## Mus musculus Mrpl48 Large ribosomal subunit protein mL48

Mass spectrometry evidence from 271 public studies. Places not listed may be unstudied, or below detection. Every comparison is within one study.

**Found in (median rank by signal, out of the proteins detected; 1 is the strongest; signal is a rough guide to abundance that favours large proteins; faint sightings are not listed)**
• MIN6 cells	rank 540 of 8300 (1 study)
• immortalized macrophages	rank 1000 of 4900 (1 study)
• dorsal root ganglion	rank 1700 of 7900 (3 studies, 710 to 3200)
• blood myeloid cells	rank 1600 of 6000 (1 study)
• hematopoietic progenitor cells	rank 1700 of 6600 (1 study)
• Neuro-2a cells	rank 2100 of 7200 (2 studies, 1900 to 2200)
• cardiomyocytes	rank 2000 of 5800 (2 studies, 1000 to 2900)
• skeletal muscle fibers	rank 1100 of 1800 (1 study)
• small cell lung cancer cells	rank 2100 of 5700 (1 study)
• immortalized bone marrow-derived macrophages	rank 2200 of 6300 (1 study)
• kidney tubules	rank 2300 of 6100 (2 studies, 2200 to 2300)
• soleus muscle	rank 2100 of 5000 (3 studies, 1600 to 3300)
• marginal zone B cells	rank 2100 of 4900 (1 study)
• splenic marginal zone B cells	rank 2100 of 4900 (1 study)
• C2C12 myotubes	rank 2200 of 5300 (2 studies, 1100 to 3400)
• right ventricle	rank 2200 of 4900 (3 studies, 1800 to 2900)
• primary myoblasts	rank 2400 of 6000 (1 study)
• BV-2 cells	rank 2500 of 6200 (3 studies, 2000 to 3700)
• pluripotent stem cells	rank 2600 of 7000 (1 study)
• liver-recruited macrophages	rank 2100 of 4600 (1 study)
• colon epithelial cells	rank 2400 of 5800 (4 studies, 2000 to 3200)
• Hepa 1-6 cells	rank 2500 of 6100 (2 studies, 1200 to 3800)
• heart left ventricle	rank 2100 of 4200 (3 studies, 1900 to 2600)
• left ventricle	rank 2300 of 4900 (4 studies, 1700 to 2900)
• muscle-tendon junction	rank 1900 of 3400 (1 study)
• quadriceps muscle	rank 2100 of 4200 (2 studies, 1700 to 2600)
• brown adipose tissue	rank 2300 of 4700 (7 studies, 780 to 3900)
• left atrium	rank 2500 of 5300 (2 studies, 2400 to 2600)
• RAW264.7 cells	rank 2500 of 5300 (3 studies, 1600 to 2900)
• diaphragm	rank 2700 of 6100 (1 study)
• adipose tissue	rank 2800 of 6500 (1 study)
• Y1 cells	rank 2000 of 3400 (1 study)
• right atrium	rank 2600 of 5500 (2 studies, 2500 to 2700)
• kidney	rank 2700 of 6000 (13 studies, middle half 2600 to 3600)
• heart	rank 2500 of 4800 (15 studies, middle half 2100 to 2900)
• IMG microglial cells	rank 3200 of 7700 (2 studies, 3000 to 3400)
• J774A.1 cells	rank 2800 of 5900 (1 study)
• KP-1 cells	rank 2200 of 3600 (1 study)
• hepatocytes	rank 3100 of 6600 (3 studies, 1200 to 3100)
• MEF cells	rank 2700 of 5100 (1 study)
• embryonic stem cells	rank 2800 of 5700 (15 studies, middle half 2400 to 3300)
• small intestine epithelium	rank 2700 of 4900 (1 study)
• Ba/F3 cells	rank 2800 of 5300 (2 studies, 2500 to 3100)
• intestinal epithelial cells	rank 3300 of 7300 (1 study)
• pre-B cells	rank 2200 of 3100 (1 study)
• pancreatic cancer cells	rank 3300 of 7100 (1 study)
• CD4+ T cells	rank 3300 of 7100 (6 studies, 2800 to 4800)
• ML-1 cells	rank 3300 of 7000 (1 study)
• mixed forebrain culture	rank 2300 of 3300 (1 study)
• NIH-3T3 cells	rank 3300 of 6800 (3 studies, 2700 to 3700)
• AML12 cells	rank 3000 of 5800 (2 studies, 2500 to 3500)
• colon epithelium (Mus musculus with Citrobacter rodentium)	rank 3200 of 6300 (1 study)
• mIMCD-3 cells	rank 2800 of 5100 (2 studies, 2800 to 2900)
• skeletal muscle	rank 2900 of 5100 (4 studies, 1900 to 4600)
• intestinal organoids	rank 2900 of 5300 (2 studies, 2500 to 3300)
• cortical cultures	rank 2600 of 4200 (1 study)
• C2C12 cells	rank 3200 of 6100 (2 studies, 3100 to 3200)
• GT1-7 cells	rank 2600 of 4200 (1 study)
• neuroblastoma tumor	rank 3700 of 8200 (2 studies, 1900 to 5500)
• CGR8 cells	rank 3200 of 6000 (1 study)
• reprogrammed hepatocytes	rank 2600 of 3800 (1 study)
• KPK cells	rank 2500 of 3700 (1 study)
• T cells	rank 3200 of 5700 (2 studies, 2200 to 4100)
• CLU177 cells	rank 2700 of 4100 (1 study)
• CD8+ T cells	rank 3500 of 6700 (11 studies, middle half 3300 to 3700)
• liver	rank 3200 of 5600 (40 studies, middle half 2600 to 3700)
• fibroblasts	rank 3800 of 7900 (1 study)
• splenic red pulp macrophages	rank 3400 of 6400 (1 study)
• pancreatic epithelial cells	rank 3200 of 5400 (1 study)
• spinal cord stem cell cultures	rank 3000 of 4900 (1 study)
• cultured hippocampal neurons	rank 2900 of 4400 (1 study)
• spinal cord macrophages	rank 4000 of 8400 (1 study)
• visceral adipose tissue	rank 4100 of 8700 (1 study)
• primary neurons	rank 4300 of 9200 (1 study)
• lymph node T cells	rank 3700 of 7000 (1 study)
• LM3 cells	rank 3400 of 5800 (1 study)
• kidney medullary cells	rank 2900 of 4200 (1 study)
• colon	rank 4300 of 8800 (3 studies, 4100 to 5400)
• cerebellum	rank 3700 of 6700 (2 studies, 2900 to 4600)
• brain	rank 3800 of 6900 (8 studies, middle half 3700 to 4300)
• subcutaneous adipose tissue	rank 4300 of 8700 (1 study)
• peritoneal macrophages	rank 3800 of 6800 (1 study)
• hypothalamus	rank 3700 of 6300 (1 study)
• somites	rank 4100 of 7500 (1 study)
• spermatocytes	rank 3900 of 7000 (1 study)
• anterior presomitic mesoderm	rank 4100 of 7500 (1 study)
• pancreas	rank 4200 of 7900 (1 study)
• embryonic fibroblasts	rank 3900 of 6600 (8 studies, middle half 3300 to 4300)
• striatum	rank 4000 of 7200 (4 studies, 2800 to 5100)
• embryonic cerebral cortex	rank 3500 of 5300 (1 study)
• cancer-associated fibroblasts	rank 3600 of 5500 (1 study)
• cultured microglia	rank 4100 of 7000 (1 study)
• cortical neurons	rank 3700 of 5800 (4 studies, 2900 to 5000)
• bEnd.3 cells	rank 3600 of 5300 (2 studies, 3300 to 3900)
• gastruloids	rank 3500 of 5000 (1 study)
• posterior presomitic mesoderm	rank 4200 of 7400 (1 study)
• microglia	rank 4200 of 7400 (3 studies, 1600 to 6700)
• spermatogonia	rank 3800 of 5900 (2 studies, 3200 to 4500)
• intestine	rank 4500 of 8000 (1 study)
• MH22a cells	rank 4000 of 6300 (1 study)
• hippocampal neurons	rank 4500 of 8000 (1 study)
• cytotoxic T cells	rank 4100 of 6600 (3 studies, 4100 to 4300)
• embryo head	rank 4400 of 7400 (1 study)
• bone marrow-derived macrophages	rank 4300 of 7000 (2 studies, 3200 to 5400)
• stomach	rank 4600 of 8000 (2 studies, 4500 to 4600)
• large intestine	rank 4400 of 7300 (1 study)
• thalamus	rank 4900 of 8800 (1 study)
• muscle stem cells	rank 4300 of 6900 (1 study)
• blood progenitor cells	rank 4700 of 8300 (1 study)
• bone marrow inflammatory monocytes	rank 4300 of 6700 (1 study)
• thymus	rank 4700 of 7900 (2 studies, 4500 to 4900)
• cerebral cortex	rank 4400 of 6900 (4 studies, 2400 to 4700)
• hippocampus	rank 4400 of 6600 (5 studies, 2600 to 4600)
• MutuDC cells	rank 4300 of 6400 (1 study)
• prefrontal cortex	rank 4300 of 6400 (1 study)
• spleen	rank 4500 of 6800 (2 studies, 4100 to 4900)
• forebrain	rank 4800 of 7600 (1 study)
• round spermatids	rank 4700 of 7000 (1 study)
• lung	rank 5600 of 9700 (1 study)
• small intestine	rank 4700 of 6900 (1 study)
• B16-F10 cells	rank 5000 of 7400 (1 study)
• lung fibroblasts	rank 4900 of 7100 (1 study)
• Th2 cells	rank 4900 of 7100 (1 study)
• testis	rank 6000 of 8900 (2 studies, 4700 to 7300)

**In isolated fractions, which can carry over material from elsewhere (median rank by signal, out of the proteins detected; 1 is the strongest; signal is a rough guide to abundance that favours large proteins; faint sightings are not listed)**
• heart, mitochondria	rank 300 of 1200 (1 study)
• brown adipocytes, mitochondria	rank 610 of 3200 (1 study)
• liver, mitochondria	rank 530 of 2000 (1 study)
• brain microvessels, microvascular fragments	rank 1500 of 9100 (1 study)
• liver, cytoplasm	rank 1500 of 6600 (1 study)
• brain and spinal cord, myelin	rank 1200 of 4400 (1 study)
• brown adipose tissue, mitochondria	rank 1200 of 4300 (1 study)
• kidney, nuclear extract	rank 2000 of 7200 (1 study)

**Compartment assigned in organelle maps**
• mitochondrion	cortical neurons, E14TG2a cells

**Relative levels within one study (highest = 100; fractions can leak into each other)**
• heart mitochondria 100, kidney mitochondria 41, brown adipose tissue mitochondria 20, liver mitochondria 8
• BV-2 cells 100, cultured microglia 60, microglia 18
• kidney 100, liver 95, brain 48
• dorsal root ganglion 100, dorsal spinal cord 29, paw skin 27, sciatic nerve 11
• fractions of 4T1 cells: motile vesicles 100, blebbisomes 92, 2800 g pellet 12, large extracellular vesicles 5

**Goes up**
• LPS + IL-4 stimulation vs naive — primary B cells from mouse lymph nodes, activated in culture — 2.3× (n=3)
• LPS and IL-4 (24 h) vs naive — CD19+ B cells sorted from lymph nodes of adult C57BL/6 mice — 2.6× (n=3)
• voluntary wheel running vs sedentary, male mice at ZT4 — biceps femoris muscle of young mice — 1.8× (n=3)
• chronic inflammation vs control, in CD11b-low precursors — Ly6C-high CD11b-low monocytes (homeostatic osteoclast precursors) sorted from bone marrow of mice — 1.6× (n=4)
• CD3/CD28 activation for 48 h vs non-stimulated, empty vector — primary CD4+ T cells from mice transduced with an empty vector — 2.1× (n=4)
• CD3/CD28 stimulation for 48 h vs not stimulated, Foxk1 knockout — CD8+ T cells from wild-type mice — 1.8× (n=4)
• CYLD-deficient vs wild-type, day 4 of reprogramming — mouse embryonic fibroblasts and early iPSC colonies during reprogramming with Yamanaka factors — 1.8× (n=3)
• day 3 vs day 0 of reprogramming, wild-type — mouse embryonic fibroblasts and early iPSC colonies during reprogramming with Yamanaka factors — 2.1× (n=3)
• day 3 vs day 0 of reprogramming, CYLD-deficient — mouse embryonic fibroblasts and early iPSC colonies during reprogramming with Yamanaka factors — 1.6× (n=3)
• COX10 knockout vs wild type — gastrocnemius muscle of adult male mice — 2.3× (n=3)
• cardiac-specific Cox10 knockout vs wild type — heart of young mice — 1.3× (n=5)
• Lrpprc knockout vs control — Percoll-purified mitochondria from hearts of mice — 2.1× (n=3)
• 4 weeks vs 1 week of age — kidney of C57BL/6J mice — 1.7× (n=10)
• liver-specific Lonp1 knockout vs wild type — liver of mice — 2.4× (n=3)
• Ddx41 KI/KI knock-in vs wild type — retina of mice — 1.6× (n=3)
• cold (5 °C) vs thermoneutral (30 °C), 3 weeks — subcutaneous white adipose tissue of male C57BL/6J mice — 2.2× (n=5)
• 5% protein vs 20% protein diet, both high-carbohydrate, wild type — white adipose tissue of mice — 1.9× (n=4)

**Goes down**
• high-fat diet vs normal chow diet — interscapular brown adipose tissue of mice — 1.4× (n=4)
• sorafenib vs DMSO — C2C12 mouse myotubes — 2.6× (n=3)
• Ant2 knockout vs wild type — CD8 T cells from spleen of mice — quantified only in Wild type (n=5)
• Usp30 knockout vs wild type, IL-2 maintained — in vitro activated cytotoxic T lymphocytes from mouse, maintained in IL-2 — 26× (n=4)
• Usp30 knockout vs wild type, both restimulated with anti-CD3 for 4.5 h — in vitro activated cytotoxic T lymphocytes from mouse, maintained in IL-2 — 5.8× (n=4)
• Usp30 knockout vs wild type, both restimulated with anti-CD3 for 4.5 h plus cycloheximide — in vitro activated cytotoxic T lymphocytes from mouse, maintained in IL-2 — 8.6× (n=4)
• serum/LIF steady state vs 2iL ground state — mouse E14Tg2a embryonic stem cells — 1.6× (n=3)
• Ssbp1 knockout vs control — ultrapure mitochondria isolated from hearts of 17-week-old mice — 1.8× (n=5)
• Oma1 knockout vs wild-type Oma1, both with cardiac Cox10 knockout — heart of young mice — 1.5× (n=5)
• Twnk knockout vs control — Percoll-purified mitochondria from hearts of mice — quantified only in Twnk control (n=3)
• cardiomyocyte Rhot1/2 knockout vs control, at 4 weeks of age — left ventricular heart tissue of mice with cardiomyocyte-selective Rhot1/2 deletion or controls — 1.4× (n=6)
• LPS (6 h) vs untreated — immortalized mouse macrophages (wild type) — 4.4× (n=3)
• LPS (24 h) vs untreated — immortalized mouse macrophages (wild type) — 3.6× (n=3)
• LPS (6 h) vs untreated, in MARCKS knockout cells — immortalized mouse macrophages with CRISPR MARCKS knockout — 3.6× (n=3)
• LPS (24 h) vs untreated, in MARCKS knockout cells — immortalized mouse macrophages with CRISPR MARCKS knockout — 3× (n=3)
• unilateral ureteral obstruction vs sham operation — kidney of adult mice — quantified only in Sham (n=5)
• high-fat diet, L-NAME and chronic hypoxia vs standard chow diet — left ventricle of adult mice — 1.7× (n=5)
• IMT vs vehicle, both on a chow diet — liver tissue of adult male C57BL/6N mice on a chow diet — 3.2× (n=3)
• IMT vs vehicle, both on a high-fat diet — liver tissue of adult male C57BL/6N mice on a high-fat diet — 3× (n=3)
• IMT vs vehicle, both on a chow diet — ultrapure mitochondria isolated from liver of adult male C57BL/6N mice on a chow diet — 5.3× (n=3)
• IMT vs vehicle, both on a high-fat diet — ultrapure mitochondria isolated from liver of adult male C57BL/6N mice on a high-fat diet — 6.5× (n=3)
• postnatal day 15 vs day 10 — oocytes isolated from mouse ovaries — 1.8× (n=6)
• CAG-TFAM overexpression vs control — skeletal muscle of C57BL/6N mice — 4.3× (n=4)
• zygotene vs leptotene spermatocytes — sorted male germ cells from mouse testis — 1.6× (n=3)

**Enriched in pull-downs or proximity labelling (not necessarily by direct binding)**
• Twinkle-APEX2 vs empty vector — APEX2 proximity-labelling streptavidin pull-downs from mouse C2C12 myoblasts — quantified only in Twinkle-APEX2 (n=3)

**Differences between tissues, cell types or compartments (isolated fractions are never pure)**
• MoVes vs small EVs — extracellular vesicles from mouse 4T1 breast cancer cells — quantified only in MoVes (n=3)
• MoVes vs large EVs — extracellular vesicles from mouse 4T1 breast cancer cells — 16× higher (n=3)
• dorsal spinal cord vs dorsal root ganglia — Mus musculus — 3.4× lower (n=6)
• heart vs brown adipose tissue — Mus musculus mitochondria — 5.4× higher (n=5)
• kidney vs liver — Mus musculus mitochondria — 5.6× higher (n=5)
• kidney vs brain — Mus musculus — 2.1× higher (n=2)
• liver vs heart — Mus musculus mitochondria — 14× lower (n=5)
• liver vs brain — Mus musculus — 2× higher (n=2)
• lung vs liver, ZT7 — Mus musculus nuclear extract — 2.6× lower (n=3)
• lung vs liver, ZT10 — Mus musculus nuclear extract — 3.6× lower (n=3)
• right atrium vs right ventricle — heart tissue of mice — 1.8× lower (n=3)